RAB9A (RAB9A, member RAS oncogene family), Chlorocebus sabaeus

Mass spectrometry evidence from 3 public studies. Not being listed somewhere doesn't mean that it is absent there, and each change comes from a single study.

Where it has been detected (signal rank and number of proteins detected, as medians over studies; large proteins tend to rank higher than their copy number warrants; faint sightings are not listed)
* COS-7 cells [no. 2900 of 7900 (1 study)]
* Vero E6 cells (Chlorocebus sabaeus with Severe acute respiratory syndrome coronavirus 2) [no. 2600 of 5300 (2 studies, 2400 to 2800)]
* Vero E6 cells [no. 2900 of 6100 (1 study)]